**Sus scrofa 60S ribosomal protein L38 (RPL38)**

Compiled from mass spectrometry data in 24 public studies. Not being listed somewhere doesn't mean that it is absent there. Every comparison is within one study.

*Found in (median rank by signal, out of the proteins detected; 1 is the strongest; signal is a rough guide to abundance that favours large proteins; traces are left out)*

* pancreatic ductal organoids: #240 of 8300 (1 study)
* pancreas: #380 of 6500 (2 studies, 91 to 660)
* pituitary gland: #650 of 6400 (1 study)
* liver: #520 of 3700 (2 studies, 250 to 780)
* IPEC-J2 cells (Sus scrofa with Salmonella enterica): #400 of 2100 (1 study)
* lung: #510 of 2800 (2 studies, 180 to 830)
* lung: #800 of 6100 (1 study)
* breast: #480 of 2200 (1 study)
* bladder urothelium: #300 of 490 (1 study)
* IPEC-J2 cells: #660 of 2000 (1 study)
* anterior pituitary cells: #1500 of 6400 (1 study)
* heart: #1000 of 2400 (1 study)
* cerebral cortex: #1500 of 4600 (1 study)
* artery: #1100 of 2100 (1 study)
* caudate nucleus: #1800 of 5100 (1 study)
* longissimus dorsi muscle: #1800 of 5100 (1 study)
* airway leukocytes: #1300 of 2400 (1 study)
* kidney: #1600 of 3300 (1 study)
* jejunum: #1700 of 3500 (1 study)
* granulosa cells: #1700 of 3700 (2 studies, 1600 to 1900)
* lung upper lobe: #1700 of 2900 (1 study)
* ileum: #2100 of 3300 (1 study)
* lung lower lobe: #2100 of 3200 (1 study)

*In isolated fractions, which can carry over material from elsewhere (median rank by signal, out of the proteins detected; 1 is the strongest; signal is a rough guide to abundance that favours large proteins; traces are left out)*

* stomach, decellularized extracellular matrix: #120 of 660 (1 study)
* liver, microsomes: #300 of 1800 (1 study)